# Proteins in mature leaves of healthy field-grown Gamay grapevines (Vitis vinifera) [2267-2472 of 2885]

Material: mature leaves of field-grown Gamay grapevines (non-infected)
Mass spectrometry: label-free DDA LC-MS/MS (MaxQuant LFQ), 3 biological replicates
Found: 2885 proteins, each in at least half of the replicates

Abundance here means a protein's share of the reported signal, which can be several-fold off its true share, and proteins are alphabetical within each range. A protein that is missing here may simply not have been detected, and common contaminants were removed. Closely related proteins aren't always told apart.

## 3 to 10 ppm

| symbol | protein id | description |
| --- | --- | --- |
| CHS | P51090 | Chalcone synthase |
| COQ6 | F6I1U5 | Ubiquinone biosynthesis monooxygenase COQ6, mitochondrial |
| cul1 | D7T6D9 | Uncharacterized protein |
| F3H2 | E3TBM5 | Flavanone 3-hydroxylase 2 |
| FLS5 | A5BV11 | Uncharacterized protein |
| GATC | D7STK2 | Glutamyl-tRNA(Gln) amidotransferase subunit C, chloroplastic/mitochondrial |
| PLDalpha3 | F6H325 | Phospholipase D alpha 3 |
| Q9S944 | Q9S944 | Vacuolar invertase 1, GIN1 |
| VITISV_004233 | A5BPX0 | DUF4408 domain-containing protein |
| VITISV_006709 | A5AT23 | Retrovirus-related Pol polyprotein from transposon TNT 1-94-like beta-barrel domain-containing protein |
| VITISV_010074 | A5B6Y7 | NADH dehydrogenase [ubiquinone] 1 alpha subcomplex assembly factor 3 |
| VITISV_015517 | A5AKX3 | AAA+ ATPase domain-containing protein |
| VITISV_015564 | A5ADY1 | NTF2 domain-containing protein |
| VITISV_018915 | A5CAH2 | Succinate dehydrogenase assembly factor 4, mitochondrial |
| VITISV_023631 | A5C8V3 | 5'-deoxynucleotidase |
| VITISV_024553 | A5AK46 | Integrase catalytic domain-containing protein |
| VITISV_026200 | A5AD75 | Phosphoglycerate mutase-like protein 1 |
| VITISV_028784 | A5B8U6 | non-specific serine/threonine protein kinase |
| VITISV_030542 | A5BD49 | 60S ribosomal protein L7a |
| VITISV_032501 | A5AGJ0 | EndoU domain-containing protein |
| VITISV_032639 | A5BHC7 | non-specific serine/threonine protein kinase |
| VITISV_033907 | A5AJ73 | GS catalytic domain-containing protein |
| VITISV_033920 | A5AVR2 | NADH:flavin oxidoreductase/NADH oxidase N-terminal domain-containing protein |
| VITISV_034556 | A5AQ77 | Xaa-Pro dipeptidyl-peptidase-like domain-containing protein |
| VITISV_035942 | A5BS03 | peptidylprolyl isomerase |
| VITISV_039788 | A5AQJ6 | GOLD domain-containing protein |
| VITISV_040755 | A5BYR5 | Pentacotripeptide-repeat region of PRORP domain-containing protein |
| VITISV_043311 | A5CBT6 | MIF4G domain-containing protein |
| VIT_00s0186g00020 | A5C9H9 | Small ubiquitin-related modifier |
| VIT_00s0207g00270 | D7U6J4 | Thioredoxin-like protein HCF164, chloroplastic |
| VIT_00s0211g00080 | F6HCS8 | Serine hydroxymethyltransferase-like domain-containing protein |
| VIT_00s0220g00180 | F6H7W3 | beta-N-acetylhexosaminidase |
| VIT_00s0231g00040 | F6HRH5 | RIN4 pathogenic type III effector avirulence factor Avr cleavage site domain-containing protein |
| VIT_00s0259g00120 | D7SSK1 | Oligopeptide transporter 3 |
| VIT_00s0283g00030 | F6HWL2 | Calnexin-like 1 |
| VIT_00s0304g00070 | D7UE33 | PLAT domain-containing protein |
| VIT_00s0386g00020 | D7UE58 | Cytochrome c oxidase subunit 6a, mitochondrial |
| VIT_00s0531g00050 | F6HRX1 | Acetyl-CoA acetyltransferase, cytosolic 2 |
| VIT_00s1231g00010 | F6HDA6 | Serine-tRNA synthetase type1 N-terminal domain-containing protein |
| VIT_00s1364g00010 | F6I2H0 | Isochorismatase-like domain-containing protein |
| VIT_01s0011g00250 | A5BJC3 | Probable 6-phosphogluconolactonase |
| VIT_01s0011g01660 | A5BQJ0 | Vesicle-associated membrane protein 726 |
| VIT_01s0011g01900 | F6HFS2 | GST C-terminal domain-containing protein |
| VIT_01s0011g02720 | D7T9B8 | Uncharacterized protein |
| VIT_01s0011g05360 | D7T8P4 | HMG-Y-related protein A |
| VIT_01s0011g06290 | A5BBI4 | acid phosphatase |
| VIT_01s0026g00570 | D7TNN1 | Bet v I/Major latex protein domain-containing protein |
| VIT_01s0026g00750 | D7TNL4 | AD domain-containing protein |
| VIT_01s0150g00590 | D7TFN0 | Uncharacterized protein |
| VIT_02s0025g00640 | D7TV84 | Reticulon-like protein |
| VIT_02s0025g02340 | F6HU62 | UBX domain-containing protein |
| VIT_02s0025g02440 | D7TVP9 | Uncharacterized protein |
| VIT_02s0025g02790 | F6HU86 | Starch synthase, chloroplastic/amyloplastic |
| VIT_02s0025g03660 | D7TW09 | Uncharacterized protein |
| VIT_02s0025g04310 | F6HUG9 | Thaumatin-like protein |
| VIT_02s0025g04840 | D7TWB2 | Nudix hydrolase domain-containing protein |
| VIT_02s0154g00080 | D7TN11 | Monocopper oxidase-like protein SKU5 |
| VIT_02s0154g00480 | D7TN47 | 23.6 kDa heat shock protein, mitochondrial |
| VIT_03s0038g00750 | D7U5G4 | Ubiquitin fusion degradation protein 1-like |
| VIT_03s0038g02130 | F6I111 | Uncharacterized protein |
| VIT_03s0038g02500 | A5C7K8 | SKP1-like protein |
| VIT_03s0038g02590 | F6I0Z2 | PCI domain-containing protein |
| VIT_03s0063g01340 | D7TPR9 | Fe2OG dioxygenase domain-containing protein |
| VIT_03s0097g00590 | D7TY71 | Mitochondrial import receptor subunit TOM40-1 |
| VIT_03s0110g00350 | D7TR21 | Tetraketide alpha-pyrone reductase 1 |
| VIT_03s0180g00020 | F6I5Z2 | Phosphatidylinositol 3,4,5-trisphosphate 3-phosphatase and protein-tyrosine-phosphatase PTEN2A |
| VIT_03s0180g00140 | F6I5Y4 | Sialate O-acetylesterase domain-containing protein |
| VIT_04s0008g00790 | A5AY29 | Ribosomal eL28/Mak16 domain-containing protein |
| VIT_04s0008g03210 | A5BHR2 | Lachrymatory-factor synthase |
| VIT_04s0008g05000 | D7SUP9 | Cytochrome b-c1 complex subunit 7 |
| VIT_04s0008g06470 | D7SV28 | cysteine--tRNA ligase |
| VIT_04s0008g06720 | F6H341 | protein-serine/threonine phosphatase |
| VIT_04s0023g00310 | D7SPS5 | CBS domain-containing protein |
| VIT_04s0023g01540 | F6GWX7 | Acidic leucine-rich nuclear phosphoprotein 32-related protein |
| VIT_04s0023g02810 | D7SP43 | Aldehyde dehydrogenase |
| VIT_04s0023g02990 | D7SP29 | Protein chaperone-like protein of POR1, chloroplastic |
| VIT_04s0043g00600 | F6HI22 | Stalled ribosome sensor GCN1-like N-terminal domain-containing protein |
| VIT_04s0044g01140 | D7U4F5 | RRM domain-containing protein |
| VIT_04s0159g00050 | F6HYH8 | Thiaminase-2/PQQC domain-containing protein |
| VIT_05s0020g02340 | D7T6N1 | Peptide-methionine (R)-S-oxide reductase |
| VIT_05s0020g02990 | A5ASC2 | 40S ribosomal protein S16 |
| VIT_05s0020g03080 | D7T6V1 | Long-chain-fatty-acid--CoA ligase |
| VIT_05s0020g03500 | F6HDQ6 | Prefoldin subunit 2 |
| VIT_05s0020g04210 | A5AV70 | sulfate adenylyltransferase |
| VIT_05s0020g04440 | F6HDV8 | Uncharacterized protein |
| VIT_05s0049g00200 | D7SZA9 | HR-like lesion-inducer |
| VIT_05s0077g00910 | A5C838 | Nascent polypeptide-associated complex subunit alpha-like UBA domain-containing protein |
| VIT_05s0077g02080 | D7SYC1 | Dihydrolipoamide acetyltransferase component of pyruvate dehydrogenase complex |
| VIT_06s0004g00610 | F6GUK7 | Rieske domain-containing protein |
| VIT_06s0004g04250 | F6GV39 | Histone H2B |
| VIT_06s0004g05730 | D7SK62 | Uncharacterized protein |
| VIT_06s0004g08180 | F6GU78 | Eukaryotic translation initiation factor 2 subunit beta |
| VIT_06s0004g08360 | F6GU67 | NAD(P)H-quinone oxidoreductase subunit N, chloroplastic |
| VIT_06s0009g00260 | F6HAE8 | Serine/threonine-protein phosphatase |
| VIT_07s0005g00210 | D7U270 | Thiamine pyrophosphokinase |
| VIT_07s0005g01220 | A5BIW0 | DnaJ protein ERDJ3B |
| VIT_07s0031g01970 | F6H4C4 | PCI domain-containing protein |
| VIT_07s0130g00140 | D7TB23 | Thioesterase domain-containing protein |
| VIT_07s0141g00310 | D7SQK2 | Phosphoribulokinase/uridine kinase domain-containing protein |
| VIT_07s0151g00500 | D7TE05 | non-specific serine/threonine protein kinase |
| VIT_07s0191g00030 | A5BGY6 | Ras-related protein Rab11A |
| VIT_08s0007g00010 | F6HLG9 | Arf-GAP domain-containing protein |
| VIT_08s0007g00740 | F6HL85 | TOG domain-containing protein |
| VIT_08s0007g01670 | A5C3V1 | 60S ribosomal protein L35a-1 |
| VIT_08s0007g04750 | D7TIU0 | Ras-related protein RABE1c |
| VIT_08s0007g05370 | F6HK98 | Strictosidine synthase conserved region domain-containing protein |
| VIT_08s0007g06830 | F6HLH1 | Uncharacterized protein |
| VIT_08s0007g08050 | F6HL48 | C-terminal processing peptidase |
| VIT_08s0007g08110 | D7TI02 | 1-acylglycerol-3-phosphate O-acyltransferase |
| VIT_08s0032g00530 | D7U8L8 | UBA domain-containing protein |
| VIT_08s0040g01150 | D7TQS3 | Protein groES |
| VIT_08s0040g02130 | D7TQJ1 | t-SNARE coiled-coil homology domain-containing protein |
| VIT_08s0056g00560 | F6HMT6 | Protein RETICULATA-related 3, chloroplastic |
| VIT_08s0056g01170 | F6HMX3 | RanBP2-type domain-containing protein |
| VIT_08s0058g00370 | D7SQU2 | GYF domain-containing protein |
| VIT_08s0058g00410 | D7SQT8 | Ferritin |
| VIT_08s0105g00460 | D7SY23 | Acyl-coenzyme A oxidase 4, peroxisomal |
| VIT_09s0002g02100 | F6HY13 | RNA helicase |
| VIT_09s0002g02310 | D7U014 | Metallo-beta-lactamase domain-containing protein |
| VIT_09s0002g02600 | A5BP92 | ESCRT-related protein CHMP1A |
| VIT_09s0002g03450 | F6HY97 | TauD/TfdA-like domain-containing protein |
| VIT_09s0018g01180 | D7T3Z8 | Uncharacterized protein |
| VIT_09s0054g00370 | D7SS40 | alpha-1,2-Mannosidase |
| VIT_09s0054g00930 | F6GYL5 | 7-dehydrocholesterol reductase |
| VIT_10s0003g01060 | F6HM84 | Uncharacterized protein |
| VIT_10s0003g01100 | F6HM87 | Senescence-specific cysteine protease SAG39 |
| VIT_10s0003g02060 | D7TJT6 | Protein kinase domain-containing protein |
| VIT_10s0003g03300 | D7TK50 | DUF538 domain-containing protein |
| VIT_10s0003g03510 | D7TK67 | Calcyclin-binding protein |
| VIT_10s0003g04630 | D7TKH5 | Serine/threonine-protein phosphatase 6 regulatory subunit 2 |
| VIT_10s0042g00800 | D7TEW7 | 26S proteasome non-ATPase regulatory subunit 1 homolog |
| VIT_11s0016g00450 | D7TC95 | Eukaryotic translation initiation factor 3 subunit K |
| VIT_11s0016g03820 | F6HH17 | signal peptidase I |
| VIT_11s0016g04300 | F6HH43 | Nudix hydrolase domain-containing protein |
| VIT_11s0052g01380 | D7SQ62 | Calmodulin-binding protein 60 B |
| VIT_11s0065g00170 | F6H9P0 | SBP-type domain-containing protein |
| VIT_11s0206g00130 | A5BHS0 | VAMP-like protein YKT61 |
| VIT_12s0028g00410 | F6HRD4 | PPM-type phosphatase domain-containing protein |
| VIT_12s0028g03180 | F6H5G4 | Single-stranded DNA binding protein Ssb-like OB fold domain-containing protein |
| VIT_12s0028g03200 | E0CTH7 | Aminotransferase class I/classII large domain-containing protein |
| VIT_12s0028g03370 | E0CTG2 | Tryptophan--tRNA ligase, cytoplasmic |
| VIT_12s0034g01370 | F6H966 | Protein RETICULATA-related 1, chloroplastic |
| VIT_12s0034g02230 | F6H932 | UDP-glucose:glycoprotein glucosyltransferase |
| VIT_12s0035g01740 | D7TGM4 | dynamin GTPase |
| VIT_12s0059g02020 | F6HIH9 | glutamate formimidoyltransferase |
| VIT_12s0059g02470 | D7TEP0 | Peroxisome biogenesis protein 22 |
| VIT_12s0178g00200 | F6HJM9 | Actin-101 |
| VIT_13s0019g00090 | D7TM05 | DUF674 domain-containing protein |
| VIT_13s0019g02850 | F6HNQ6 | SHSP domain-containing protein |
| VIT_13s0019g04680 | A5BW15 | Ras-related protein RABF1 |
| VIT_13s0019g05360 | D7TM15 | K Homology domain-containing protein |
| VIT_13s0067g01510 | F6HC92 | Bacterial surface antigen (D15) domain-containing protein |
| VIT_13s0067g01710 | F6HC61 | S1 motif domain-containing protein |
| VIT_13s0067g02210 | P93798 | Alpha-soluble NSF attachment protein |
| VIT_13s0067g02640 | D7T4E7 | Alpha-galactosidase |
| VIT_13s0067g03850 | D7T473 | Uncharacterized protein |
| VIT_13s0156g00120 | F6HPS4 | EF-hand domain-containing protein |
| VIT_13s0156g00320 | A5AP98 | C3H1-type domain-containing protein |
| VIT_14s0030g00430 | D7TUZ6 | Uncharacterized protein |
| VIT_14s0030g00740 | A5BLR3 | Acyl carrier protein |
| VIT_14s0030g01520 | D7TUP8 | Cysteine synthase |
| VIT_14s0030g01610 | D7TUN8 | CMP/dCMP-type deaminase domain-containing protein |
| VIT_14s0030g01910 | D7TUL3 | PITH domain-containing protein |
| VIT_14s0030g02170 | A5ALV6 | EF-hand domain-containing protein |
| VIT_14s0066g00400 | F6HUU2 | Chalcone isomerase domain-containing protein |
| VIT_14s0066g01380 | F6HV00 | Photosystem I assembly factor PSA3, chloroplastic |
| VIT_14s0068g00910 | D7SVF9 | Phosphoribosyl-AMP cyclohydrolase domain-containing protein |
| VIT_14s0068g01990 | D7SVP7 | Plant/MOJ10-14 protein |
| VIT_14s0081g00440 | D7TXC7 | K Homology domain-containing protein |
| VIT_14s0108g01140 | F6H5V7 | GOLD domain-containing protein |
| VIT_14s0128g00480 | D7U206 | Eukaryotic translation initiation factor 3 subunit J |
| VIT_14s0171g00090 | F6I5J8 | Uridine kinase |
| VIT_14s0171g00230 | F6I5K6 | Transcription termination factor MTERF5, chloroplastic |
| VIT_15s0021g01160 | D7SM13 | RRM domain-containing protein |
| VIT_15s0024g00660 | D7UB88 | GPI inositol-deacylase |
| VIT_15s0024g01460 | D7UB46 | AAA+ ATPase domain-containing protein |
| VIT_15s0048g00360 | F6I398 | 3-phosphoshikimate 1-carboxyvinyltransferase |
| VIT_16s0022g00980 | D7T276 | UMP-CMP kinase |
| VIT_16s0039g01030 | F6HEA7 | Probable glucan 1,3-alpha-glucosidase |
| VIT_16s0050g01770 | F6H6K8 | Late embryogenesis abundant protein |
| VIT_16s0098g00970 | F6H766 | Uncharacterized protein |
| VIT_16s0098g01270 | F6H7D7 | Vacuolar protein sorting-associated protein 26A |
| VIT_17s0000g00290 | D7SH72 | Alpha-mannosidase |
| VIT_17s0000g00580 | A5BNP0 | EF-hand domain-containing protein |
| VIT_17s0000g00610 | F6GT08 | E2 ubiquitin-conjugating enzyme |
| VIT_17s0000g01150 | F6GSW6 | J domain-containing protein |
| VIT_17s0000g01720 | F6GST1 | Nucleolar protein 56 |
| VIT_17s0000g01850 | F6GSS7 | S1 motif domain-containing protein |
| VIT_17s0000g04540 | F6GTG3 | phosphopyruvate hydratase |
| VIT_17s0000g07070 | D7SI32 | Glycosyltransferase N-terminal domain-containing protein |
| VIT_17s0000g07310 | F6GSZ3 | phosphoserine phosphatase |
| VIT_17s0000g08560 | D7SHQ5 | Phosphoenolpyruvate/phosphate translocator 2, chloroplastic |
| VIT_18s0001g00090 | F6H0B1 | Uncharacterized protein |
| VIT_18s0001g04860 | E0CRG5 | Bifunctional aspartate aminotransferase and glutamate/aspartate-prephenate aminotransferase |
| VIT_18s0001g08270 | E0CNV4 | Amino acid transporter transmembrane domain-containing protein |
| VIT_18s0001g10460 | F6H1D2 | Protein DCL-like, chloroplastic |
| VIT_18s0001g11630 | F6H025 | Allene oxide synthase 1, chloroplastic |
| VIT_18s0001g14360 | F6H1L2 | Tubulin beta chain |
| VIT_18s0089g00100 | F6GW26 | ADP-ribosyl cyclase/cyclic ADP-ribose hydrolase |
| VIT_18s0117g00150 | F6GYT6 | RRM domain-containing protein |
| VIT_18s0122g00900 | D7UDD4 | Peptidylprolyl isomerase |
| VIT_19s0014g00290 | F6H2K4 | UDP-glucose 4,6-dehydratase |
| VIT_19s0014g04730 | F6H2H3 | Uncharacterized protein |
| VIT_19s0015g01200 | D7UAN9 | EF-hand domain-containing protein |
| VIT_19s0090g01190 | F6HET3 | GrpE protein homolog |
| VIT_19s0177g00200 | D7T0B3 | Phytocyanin domain-containing protein |